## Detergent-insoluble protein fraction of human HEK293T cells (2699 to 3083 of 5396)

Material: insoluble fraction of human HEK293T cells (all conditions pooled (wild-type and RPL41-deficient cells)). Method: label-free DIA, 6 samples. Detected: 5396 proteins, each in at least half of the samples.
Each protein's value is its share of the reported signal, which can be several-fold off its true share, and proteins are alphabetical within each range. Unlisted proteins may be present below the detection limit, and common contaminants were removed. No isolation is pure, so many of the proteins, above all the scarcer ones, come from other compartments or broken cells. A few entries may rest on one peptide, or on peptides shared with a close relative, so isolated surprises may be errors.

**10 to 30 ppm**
ABCB10 (ATP-binding cassette sub-family B member 10, mitochondrial) [Q9NRK6]
ACADS (Short-chain specific acyl-CoA dehydrogenase, mitochondrial) [P16219]
ACADVL (Very long-chain specific acyl-CoA dehydrogenase, mitochondrial) [P49748]
ACBD3 (Golgi resident protein GCP60) [Q9H3P7]
ACSL1 (Long-chain-fatty-acid--CoA ligase 1) [P33121]
ACSL4 (Long-chain-fatty-acid--CoA ligase 4) [O60488]
ADARB1 (Double-stranded RNA-specific editase 1) [P78563]
ADD1 (Alpha-adducin) [P35611]
AEN (Apoptosis-enhancing nuclease) [Q8WTP8]
AFF4 (AF4/FMR2 family member 4) [Q9UHB7]
AGL (Glycogen debranching enzyme) [P35573]
AGO1 (Protein argonaute-1) [Q9UL18]
AHCYL1 (S-adenosylhomocysteine hydrolase-like protein 1) [O43865]
AK6 (Adenylate kinase isoenzyme 6) [Q9Y3D8]
AKR1A1 (Aldo-keto reductase family 1 member A1) [P14550]
AKR7A2 (Aflatoxin B1 aldehyde reductase member 2) [O43488]
ALDH4A1 (Delta-1-pyrroline-5-carboxylate dehydrogenase, mitochondrial) [P30038]
ALDH6A1 (Methylmalonate-semialdehyde/malonate-semialdehyde dehydrogenase [acylating], mitochondrial) [Q02252]
ANGEL2 (Protein angel homolog 2) [Q5VTE6]
ANKFY1 (Rabankyrin-5) [Q9P2R3]
ANLN (Anillin) [Q9NQW6]
ANXA1 (Annexin A1) [P04083]
ANXA7 (Annexin A7) [P20073]
APP (Amyloid-beta precursor protein) [P05067]
APPL1 (DCC-interacting protein 13-alpha) [Q9UKG1]
ARF3/ARF1 (ADP-ribosylation factor 3) [P61204]
ARHGAP17 (Rho GTPase-activating protein 17) [Q68EM7]
ARL13B (ADP-ribosylation factor-like protein 13B) [Q3SXY8]
ATG3 (Ubiquitin-like-conjugating enzyme ATG3) [Q9NT62]
ATP11C (Phospholipid-transporting ATPase IG) [Q8NB49]
ATP13A1 (Endoplasmic reticulum transmembrane helix translocase) [Q9HD20]
ATP2B1 (Plasma membrane calcium-transporting ATPase 1) [P20020]
ATP2C1 (Calcium-transporting ATPase type 2C member 1) [P98194]
ATP6V0A2 (V-type proton ATPase 116 kDa subunit a 2) [Q9Y487]
ATPAF1 (ATP synthase mitochondrial F1 complex assembly factor 1) [Q5TC12]
AUP1 (Lipid droplet-regulating VLDL assembly factor AUP1) [Q9Y679]
B3GALT6 (Beta-1,3-galactosyltransferase 6) [Q96L58]
BAIAP2 (BAR/IMD domain-containing adapter protein 2) [Q9UQB8]
BANP (Protein BANP) [Q8N9N5]
BCCIP (BRCA2 and CDKN1A-interacting protein) [Q9P287]
BCKDHA (2-oxoisovalerate dehydrogenase subunit alpha, mitochondrial) [P12694]
BICD2 (Protein bicaudal D homolog 2) [Q8TD16]
BTRC (F-box/WD repeat-containing protein 1A) [Q9Y297]
CALCOCO1 (Calcium-binding and coiled-coil domain-containing protein 1) [Q9P1Z2]
CAMK2D (Calcium/calmodulin-dependent protein kinase type II subunit delta) [Q13557]
CAMK2G (Calcium/calmodulin-dependent protein kinase type II subunit gamma) [Q13555]
CARHSP1 (Calcium-regulated heat-stable protein 1) [Q9Y2V2]
CCDC22 (Coiled-coil domain-containing protein 22) [O60826]
CCDC77 (Coiled-coil domain-containing protein 77) [Q9BR77]
CCNB2 (G2/mitotic-specific cyclin-B2) [O95067]
CCNK (Cyclin-K) [O75909]
CD47 (Leukocyte surface antigen CD47) [Q08722]
CDC23 (Cell division cycle protein 23 homolog) [Q9UJX2]
CDC42 (Cell division control protein 42 homolog) [P60953]
CDYL (Chromodomain Y-like protein) [Q9Y232]
CEBPB (CCAAT/enhancer-binding protein beta) [P17676]
CENPE (Centromere-associated protein E) [Q02224]
CENPH (Centromere protein H) [Q9H3R5]
CENPO (Centromere protein O) [Q9BU64]
CEP20 (Centrosomal protein 20) [Q96NB1]
CEP63 (Centrosomal protein of 63 kDa) [Q96MT8]
CEP78 (Centrosomal protein of 78 kDa) [Q5JTW2]
CEP85L (Centrosomal protein of 85 kDa-like) [Q5SZL2]
CERS2 (Ceramide synthase 2) [Q96G23]
CFAP298 (Cilia- and flagella-associated protein 298) [P57076]
CHAF1B (Chromatin assembly factor 1 subunit B) [Q13112]
CHCHD2 (Coiled-coil-helix-coiled-coil-helix domain-containing protein 2) [Q9Y6H1]
CHCHD3 (MICOS complex subunit MIC19) [Q9NX63]
CHMP2A (Charged multivesicular body protein 2a) [O43633]
CHMP4A (Charged multivesicular body protein 4a) [Q9BY43]
CHSY1 (Chondroitin sulfate synthase 1) [Q86X52]
CIP2A (Protein CIP2A) [Q8TCG1]
CISD2 (CDGSH iron-sulfur domain-containing protein 2) [Q8N5K1]
CLIC4 (Chloride intracellular channel protein 4) [Q9Y696]
CNN3 (Calponin-3) [Q15417]
CNOT10 (CCR4-NOT transcription complex subunit 10) [Q9H9A5]
CNOT8 (CCR4-NOT transcription complex subunit 8) [Q9UFF9]
COL18A1 (Collagen alpha-1(XVIII) chain) [P39060]
COPS6 (COP9 signalosome complex subunit 6) [Q7L5N1]
COQ5 (2-methoxy-6-polyprenyl-1,4-benzoquinol methylase, mitochondrial) [Q5HYK3]
COQ6 (Ubiquinone biosynthesis monooxygenase COQ6, mitochondrial) [Q9Y2Z9]
CORO1B (Coronin-1B) [Q9BR76]
CPA4 (Carboxypeptidase A4) [Q9UI42]
CREB1 (Cyclic AMP-responsive element-binding protein 1) [P16220]
CTDNEP1 (CTD nuclear envelope phosphatase 1) [O95476]
CTSB (Cathepsin B) [P07858]
DCAF7 (DDB1- and CUL4-associated factor 7) [P61962]
DHCR24 (Delta(24)-sterol reductase) [Q15392]
DHTKD1 (2-oxoadipate dehydrogenase complex component E1) [Q96HY7]
DLG5 (Disks large homolog 5) [Q8TDM6]
DNAJC10 (DnaJ homolog subfamily C member 10) [Q8IXB1]
DNAJC8 (DnaJ homolog subfamily C member 8) [O75937]
DOT1L (Histone-lysine N-methyltransferase, H3 lysine-79 specific) [Q8TEK3]
DSN1 (Kinetochore-associated protein DSN1 homolog) [Q9H410]
E2F6 (Transcription factor E2F6) [O75461]
EDRF1 (Erythroid differentiation-related factor 1) [Q3B7T1]
EEFSEC (Selenocysteine-specific elongation factor) [P57772]
EGLN1 (Egl nine homolog 1) [Q9GZT9]
EIF1AD (Probable RNA-binding protein EIF1AD) [Q8N9N8]
EIF4B (Eukaryotic translation initiation factor 4B) [P23588]
EMC2 (ER membrane protein complex subunit 2) [Q15006]
EML4 (Echinoderm microtubule-associated protein-like 4) [Q9HC35]
EP400 (E1A-binding protein p400) [Q96L91]
ERCC6L (DNA excision repair protein ERCC-6-like) [Q2NKX8]
ERP44 (Endoplasmic reticulum resident protein 44) [Q9BS26]
ESCO1 (N-acetyltransferase ESCO1) [Q5FWF5]
EXOC4 (Exocyst complex component 4) [Q96A65]
EXOSC5 (Exosome complex component RRP46) [Q9NQT4]
FAF1 (FAS-associated factor 1) [Q9UNN5]
FAHD1 (Oxaloacetate tautomerase FAHD1, mitochondrial) [Q6P587]
FAM193A (Protein FAM193A) [P78312]
FAM32A (Protein FAM32A) [Q9Y421]
FANCD2 (Fanconi anemia group D2 protein) [Q9BXW9]
FANCI (Fanconi anemia group I protein) [Q9NVI1]
FBXO11 (F-box only protein 11) [Q86XK2]
FBXO28 (F-box only protein 28) [Q9NVF7]
FECH (Ferrochelatase, mitochondrial) [P22830]
FMC1 (Protein FMC1 homolog) [Q96HJ9]
FNBP4 (Formin-binding protein 4) [Q8N3X1]
FOXG1 (Forkhead box protein G1) [P55316]
FTL (Ferritin light chain) [P02792]
FUNDC2 (FUN14 domain-containing protein 2) [Q9BWH2]
FYCO1 (FYVE and coiled-coil domain-containing protein 1) [Q9BQS8]
GABARAPL2 (Gamma-aminobutyric acid receptor-associated protein-like 2) [P60520]
GAK (Cyclin-G-associated kinase) [O14976]
GATA3 (Trans-acting T-cell-specific transcription factor GATA-3) [P23771]
GATAD2A (Transcriptional repressor p66-alpha) [Q86YP4]
GATB (Glutamyl-tRNA(Gln) amidotransferase subunit B, mitochondrial) [O75879]
GLMN (Glomulin) [Q92990]
GPC6 (Glypican-6) [Q9Y625]
GPD1L (Glycerol-3-phosphate dehydrogenase 1-like protein) [Q8N335]
GPD2 (Glycerol-3-phosphate dehydrogenase, mitochondrial) [P43304]
GRK6 (G protein-coupled receptor kinase 6) [P43250]
GTF2H2/GTF2H2C (General transcription factor IIH subunit 2) [Q13888]
GTPBP2 (GTP-binding protein 2) [Q9BX10]
GTPBP3 (5-taurinomethyluridine-[tRNA] synthase subunit GTPB3, mitochondrial) [Q969Y2]
HAUS6 (HAUS augmin-like complex subunit 6) [Q7Z4H7]
HDGFL2 (Hepatoma-derived growth factor-related protein 2) [Q7Z4V5]
HGS (Hepatocyte growth factor-regulated tyrosine kinase substrate) [O14964]
HMOX2 (Heme oxygenase 2) [P30519]
HNRNPLL (Heterogeneous nuclear ribonucleoprotein L-like) [Q8WVV9]
HOXC9 (Homeobox protein Hox-C9) [P31274]
HTATSF1 (17S U2 SnRNP complex component HTATSF1) [O43719]
IDH3G (Isocitrate dehydrogenase [NAD] subunit gamma, mitochondrial) [P51553]
IDI1 (Isopentenyl-diphosphate Delta-isomerase 1) [Q13907]
IFNGR1 (Interferon gamma receptor 1) [P15260]
ILK (Scaffold protein ILK) [Q13418]
INO80C (INO80 complex subunit C) [Q6PI98]
INPPL1 (Phosphatidylinositol 3,4,5-trisphosphate 5-phosphatase 2) [O15357]
INTS11 (Integrator complex subunit 11) [Q5TA45]
INTS8 (Integrator complex subunit 8) [Q75QN2]
IRAK1 (Interleukin-1 receptor-associated kinase 1) [P51617]
JAK1 (Tyrosine-protein kinase JAK1) [P23458]
KDM1B (Lysine-specific histone demethylase 2) [Q8NB78]
KDM3B (Lysine-specific demethylase 3B) [Q7LBC6]
KDM4D (Lysine-specific demethylase 4D) [Q6B0I6]
KIN (DNA/RNA-binding protein KIN17) [O60870]
KLC2 (Kinesin light chain 2) [Q9H0B6]
KLHL15 (Kelch-like protein 15) [Q96M94]
KMT2B (Histone-lysine N-methyltransferase 2B) [Q9UMN6]
KMT5C (Histone-lysine N-methyltransferase KMT5C) [Q86Y97]
KRT19 (Keratin, type I cytoskeletal 19) [P08727]
L3MBTL3 (Lethal(3)malignant brain tumor-like protein 3) [Q96JM7]
LAMTOR3 (Ragulator complex protein LAMTOR3) [Q9UHA4]
LEO1 (RNA polymerase-associated protein LEO1) [Q8WVC0]
LIFR (Leukemia inhibitory factor receptor) [P42702]
LIMD1 (LIM domain-containing protein 1) [Q9UGP4]
LIPA (Lysosomal acid lipase/cholesteryl ester hydrolase) [P38571]
LPCAT3 (Lysophospholipid acyltransferase 5) [Q6P1A2]
LRIF1 (Ligand-dependent nuclear receptor-interacting factor 1) [Q5T3J3]
LRWD1 (Leucine-rich repeat and WD repeat-containing protein 1) [Q9UFC0]
LSM10 (U7 snRNA-associated Sm-like protein LSm10) [Q969L4]
LSM12 (Protein LSM12) [Q3MHD2]
LSM14A (Protein LSM14 homolog A) [Q8ND56]
LYZ (Lysozyme C) [P61626]
MACF1 (Microtubule-actin cross-linking factor 1, isoforms 1/2/3/4/5) [Q9UPN3]
MAIP1 (m-AAA protease-interacting protein 1, mitochondrial) [Q8WWC4]
MAP9 (Microtubule-associated protein 9) [Q49MG5]
MAPRE2 (Microtubule-associated protein RP/EB family member 2) [Q15555]
MARS2 (Methionine--tRNA ligase, mitochondrial) [Q96GW9]
MAX (Protein max) [P61244]
MBD4 (Methyl-CpG-binding domain protein 4) [O95243]
MCM8 (DNA helicase MCM8) [Q9UJA3]
MECOM (Histone-lysine N-methyltransferase MECOM) [Q03112]
METTL17 (Ribosome assembly protein METTL17, mitochondrial) [Q9H7H0]
MFN2 (Mitofusin-2) [O95140]
MLLT1 (Protein ENL) [Q03111]
MMAB (Corrinoid adenosyltransferase MMAB) [Q96EY8]
MOB1B/MOB1A (MOB kinase activator 1B) [Q7L9L4]
MPHOSPH6 (M-phase phosphoprotein 6) [Q99547]
MRFAP1 (MORF4 family-associated protein 1) [Q9Y605]
MRPL27 (Large ribosomal subunit protein bL27m) [Q9P0M9]
MRPL35 (Large ribosomal subunit protein bL35m) [Q9NZE8]
MRPL49 (Large ribosomal subunit protein mL49) [Q13405]
MRPS24 (Small ribosomal subunit protein uS3m) [Q96EL2]
MSH3 (DNA mismatch repair protein Msh3) [P20585]
MSL1 (Male-specific lethal 1 homolog) [Q68DK7]
MTA3 (Metastasis-associated protein MTA3) [Q9BTC8]
MTOR (Serine/threonine-protein kinase mTOR) [P42345]
MTX1 (Metaxin-1) [Q13505]
MUCL1 (Mucin-like protein 1) [Q96DR8]
MYC (Myc proto-oncogene protein) [P01106]
MYCBP (c-Myc-binding protein) [Q99417]
MYH13 (Myosin-13) [Q9UKX3]
MYL6B (Myosin light chain 6B) [P14649]
MYO5A (Unconventional myosin-Va) [Q9Y4I1]
MYO9B (Unconventional myosin-IXb) [Q13459]
NADK2 (NAD kinase 2, mitochondrial) [Q4G0N4]
NCK1 (SH2/SH3 adapter protein NCK1) [P16333]
NCKAP1 (Nck-associated protein 1) [Q9Y2A7]
NDUFB8 (NADH dehydrogenase [ubiquinone] 1 beta subcomplex subunit 8, mitochondrial) [O95169]
NDUFC2-KCTD14/NDUFC2 (NADH dehydrogenase [ubiquinone] 1 subunit C2, isoform 2) [E9PQ53]
NEK9 (Serine/threonine-protein kinase Nek9) [Q8TD19]
NELFCD (Negative elongation factor C/D) [Q8IXH7]
NEMF (Ribosome quality control complex subunit NEMF) [O60524]
NFU1 (NFU1 iron-sulfur cluster scaffold homolog, mitochondrial) [Q9UMS0]
NFX1 (Transcriptional repressor NF-X1) [Q12986]
NGRN (Neugrin) [Q9NPE2]
NIN (Ninein) [Q8N4C6]
NMT1 (Glycylpeptide N-tetradecanoyltransferase 1) [P30419]
NRDC (Nardilysin) [O43847]
NSD3 (Histone-lysine N-methyltransferase NSD3) [Q9BZ95]
NSDHL (Sterol-4-alpha-carboxylate 3-dehydrogenase, decarboxylating) [Q15738]
NSRP1 (Nuclear speckle splicing regulatory protein 1) [Q9H0G5]
NUDT19 (Acyl-coenzyme A diphosphatase NUDT19) [A8MXV4]
NXT1 (NTF2-related export protein 1) [Q9UKK6]
PACSIN2 (Protein kinase C and casein kinase substrate in neurons protein 2) [Q9UNF0]
PAFAH1B2 (Platelet-activating factor acetylhydrolase IB subunit alpha2) [P68402]
PALLD (Palladin) [Q8WX93]
PARD3 (Partitioning defective 3 homolog) [Q8TEW0]
PDCD2 (Programmed cell death protein 2) [Q16342]
PDCL3 (Phosducin-like protein 3) [Q9H2J4]
PDLIM5 (PDZ and LIM domain protein 5) [Q96HC4]
PEX19 (Peroxisomal biogenesis factor 19) [P40855]
PFAS (Phosphoribosylformylglycinamidine synthase) [O15067]
PFKFB2 (6-phosphofructo-2-kinase/fructose-2,6-bisphosphatase 2) [O60825]
PHC1 (Polyhomeotic-like protein 1) [P78364]
PHC3 (Polyhomeotic-like protein 3) [Q8NDX5]
PI4K2A (Phosphatidylinositol 4-kinase type 2-alpha) [Q9BTU6]
PIGK (GPI-anchor transamidase) [Q92643]
PIGT (GPI-anchor transamidase component PIGT) [Q969N2]
PLEKHH3 (Pleckstrin homology domain-containing family H member 3) [Q7Z736]
PLK1 (Serine/threonine-protein kinase PLK1) [P53350]
PNP (Purine nucleoside phosphorylase) [P00491]
POLA2 (DNA polymerase alpha subunit B) [Q14181]
POLD1 (DNA polymerase delta catalytic subunit) [P28340]
POLE (DNA polymerase epsilon catalytic subunit A) [Q07864]
POLE2 (DNA polymerase epsilon subunit 2) [P56282]
POLR2F (DNA-directed RNA polymerases I, II, and III subunit RPABC2) [P61218]
POLR2L (DNA-directed RNA polymerases I, II, and III subunit RPABC5) [P62875]
PPL (Periplakin) [O60437]
PPM1G (Protein phosphatase 1G) [O15355]
PPP1R9A (Neurabin-1) [Q9ULJ8]
PRIM2 (DNA primase large subunit) [P49643]
PRORP (Mitochondrial ribonuclease P catalytic subunit) [O15091]
PRPF38B (Pre-mRNA-splicing factor 38B) [Q5VTL8]
PRR14 (Proline-rich protein 14) [Q9BWN1]
PRRC1 (Protein PRRC1) [Q96M27]
PSMA2 (Proteasome subunit alpha type-2) [P25787]
PSMA3 (Proteasome subunit alpha type-3) [P25788]
PSMA6 (Proteasome subunit alpha type-6) [P60900]
PSMB1 (Proteasome subunit beta type-1) [P20618]
PSMD8 (26S proteasome non-ATPase regulatory subunit 8) [P48556]
PSMG1 (Proteasome assembly chaperone 1) [O95456]
PTK7 (Inactive tyrosine-protein kinase 7) [Q13308]
PTPN23 (Tyrosine-protein phosphatase non-receptor type 23) [Q9H3S7]
PYGM (Glycogen phosphorylase, muscle form) [P11217]
RAB24 (Ras-related protein Rab-24) [Q969Q5]
RAB32 (Ras-related protein Rab-32) [Q13637]
RAB3B/RAB3C (Ras-related protein Rab-3B) [P20337]
RABIF (Guanine nucleotide exchange factor MSS4) [P47224]
RALB (Ras-related protein Ral-B) [P11234]
RAP2A (Ras-related protein Rap-2a) [P10114]
RBM26 (RNA-binding protein 26) [Q5T8P6]
RDH13 (Retinol dehydrogenase 13) [Q8NBN7]
RDH14 (Retinol dehydrogenase 14) [Q9HBH5]
RECQL4 (ATP-dependent DNA helicase Q4) [O94761]
REEP4 (Receptor expression-enhancing protein 4) [Q9H6H4]
RGPD8 (RANBP2-like and GRIP domain-containing protein 8) [O14715]
RIOK1 (Serine/threonine-protein kinase RIO1) [Q9BRS2]
RIPK1 (Receptor-interacting serine/threonine-protein kinase 1) [Q13546]
RITA1 (RBPJ-interacting and tubulin-associated protein 1) [Q96K30]
RNF214 (RING finger protein 214) [Q8ND24]
RNF40 (E3 ubiquitin-protein ligase BRE1B) [O75150]
RO60 (RNA-binding protein RO60) [P10155]
RPUSD3 (Mitochondrial mRNA pseudouridine synthase RPUSD3) [Q6P087]
RSBN1 (Lysine-specific demethylase 9) [Q5VWQ0]
RSU1 (Ras suppressor protein 1) [Q15404]
RTN4 (Reticulon-4) [Q9NQC3]
SAE1 (SUMO-activating enzyme subunit 1) [Q9UBE0]
SAMD11 (Sterile alpha motif domain-containing protein 11) [Q96NU1]
SARS2 (Serine--tRNA ligase, mitochondrial) [Q9NP81]
SART3 (Spliceosome associated factor 3, U4/U6 recycling protein) [Q15020]
SDE2 (Splicing regulator SDE2) [Q6IQ49]
SEC24B (Protein transport protein Sec24B) [O95487]
SENP2 (Sentrin-specific protease 2) [Q9HC62]
SENP5 (Sentrin-specific protease 5) [Q96HI0]
SEPTIN2 (Septin-2) [Q15019]
SERPINA12 (Serpin A12) [Q8IW75]
SETD2 (Histone-lysine N-methyltransferase SETD2) [Q9BYW2]
SETD5 (Histone-lysine N-methyltransferase SETD5) [Q9C0A6]
SETMAR (Histone-lysine N-methyltransferase SETMAR) [Q53H47]
SETX (Probable helicase senataxin) [Q7Z333]
SH3GLB2 (Endophilin-B2) [Q9NR46]
SHPK (Sedoheptulokinase) [Q9UHJ6]
SLAIN1 (SLAIN motif-containing protein 1) [Q8ND83]
SLC20A1 (Sodium-dependent phosphate transporter 1) [Q8WUM9]
SLC27A4 (Long-chain fatty acid transport protein 4) [Q6P1M0]
SLC30A9 (Proton-coupled zinc antiporter SLC30A9, mitochondrial) [Q6PML9]
SLC4A2 (Anion exchange protein 2) [P04920]
SMPD4 (Sphingomyelin phosphodiesterase 4) [Q9NXE4]
SPAG5 (Sperm-associated antigen 5) [Q96R06]
SPAG9 (C-Jun-amino-terminal kinase-interacting protein 4) [O60271]
SPATS2 (Spermatogenesis-associated serine-rich protein 2) [Q86XZ4]
SPC24 (Kinetochore protein Spc24) [Q8NBT2]
SPG21 (Maspardin) [Q9NZD8]
SPIN1 (Spindlin-1) [Q9Y657]
SPOP (Speckle-type POZ protein) [O43791]
SRP19 (Signal recognition particle 19 kDa protein) [P09132]
STAT3 (Signal transducer and activator of transcription 3) [P40763]
STX4 (Syntaxin-4) [Q12846]
SUGP1 (SURP and G-patch domain-containing protein 1) [Q8IWZ8]
SUMF2 (Inactive C-alpha-formylglycine-generating enzyme 2) [Q8NBJ7]
SUV39H2 (Histone-lysine N-methyltransferase SUV39H2) [Q9H5I1]
SYAP1 (Synapse-associated protein 1) [Q96A49]
TAF2 (Transcription initiation factor TFIID subunit 2) [Q6P1X5]
TAF4 (Transcription initiation factor TFIID subunit 4) [O00268]
TAF5 (Transcription initiation factor TFIID subunit 5) [Q15542]
TAF9 (Transcription initiation factor TFIID subunit 9) [Q16594]
TAOK2 (Serine/threonine-protein kinase TAO2) [Q9UL54]
TBK1 (Serine/threonine-protein kinase TBK1) [Q9UHD2]
TCF25 (Ribosome quality control complex subunit TCF25) [Q9BQ70]
TES (Testin) [Q9UGI8]
TFAP2A (Transcription factor AP-2-alpha) [P05549]
THAP11 (THAP domain-containing protein 11) [Q96EK4]
THAP4 (Peroxynitrite isomerase THAP4) [Q8WY91]
THEM6 (Protein THEM6) [Q8WUY1]
THUMPD3 (tRNA (guanine(6)-N(2))-methyltransferase THUMP3) [Q9BV44]
TIA1 (Cytotoxic granule associated RNA binding protein TIA1) [P31483]
TIPIN (TIMELESS-interacting protein) [Q9BVW5]
TMED2 (Transmembrane emp24 domain-containing protein 2) [Q15363]
TMED5 (Transmembrane emp24 domain-containing protein 5) [Q9Y3A6]
TMEM106B (Transmembrane protein 106B) [Q9NUM4]
TMEM126A (Transmembrane protein 126A) [Q9H061]
TMEM177 (Transmembrane protein 177) [Q53S58]
TNRC6A (Trinucleotide repeat-containing gene 6A protein) [Q8NDV7]
TOM1L2 (TOM1-like protein 2) [Q6ZVM7]
TOPORS (E3 ubiquitin-protein ligase Topors) [Q9NS56]
TOR1AIP2 (Torsin-1A-interacting protein 2) [Q8NFQ8]
TRABD (TraB domain-containing protein) [Q9H4I3]
TRAPPC8 (Trafficking protein particle complex subunit 8) [Q9Y2L5]
TRIM33 (E3 ubiquitin-protein ligase TRIM33) [Q9UPN9]
TRIM41 (E3 ubiquitin-protein ligase TRIM41) [Q8WV44]
TSC2 (Tuberin) [P49815]
TSG101 (Tumor susceptibility gene 101 protein) [Q99816]
TTC13 (Tetratricopeptide repeat protein 13) [Q8NBP0]
TTC4 (Tetratricopeptide repeat protein 4) [O95801]
TTK (Dual specificity protein kinase TTK) [P33981]
TWF1 (Twinfilin-1) [Q12792]
UBE2T (Ubiquitin-conjugating enzyme E2 T) [Q9NPD8]
ULK3 (Serine/threonine-protein kinase ULK3) [Q6PHR2]
UNG (Uracil-DNA glycosylase) [P13051]
UQCR10 (Cytochrome b-c1 complex subunit 9) [Q9UDW1]
USP47 (Ubiquitin carboxyl-terminal hydrolase 47) [Q96K76]
VPS16 (Vacuolar protein sorting-associated protein 16 homolog) [Q9H269]
WDHD1 (WD repeat and HMG-box DNA-binding protein 1) [O75717]
WNK1 (Serine/threonine-protein kinase WNK1) [Q9H4A3]
XPR1 (Solute carrier family 53 member 1) [Q9UBH6]
YBEY (Endoribonuclease YbeY) [P58557]
YTHDF1 (YTH domain-containing family protein 1) [Q9BYJ9]
ZC3H7B (Zinc finger CCCH domain-containing protein 7B) [Q9UGR2]
ZKSCAN4 (Zinc finger protein with KRAB and SCAN domains 4) [Q969J2]
ZMYM1 (Zinc finger MYM-type protein 1) [Q5SVZ6]
ZNF184 (Zinc finger protein 184) [Q99676]
ZNF273 (Zinc finger protein 273) [Q14593]
ZNF444 (Zinc finger protein 444) [Q8N0Y2]
ZNF518A (Zinc finger protein 518A) [Q6AHZ1]
ZNF646 (Zinc finger protein 646) [O15015]
ZNF664 (Zinc finger protein 664) [Q8N3J9]
ZNF668 (Zinc finger protein 668) [Q96K58]
ZNF800 (Zinc finger protein 800) [Q2TB10]
ZNF888 (Zinc finger protein 888) [P0CJ79]
ZNHIT2 (Zinc finger HIT domain-containing protein 2) [Q9UHR6]
ZNHIT3 (Zinc finger HIT domain-containing protein 3) [Q15649]
ZYX (Zyxin) [Q15942]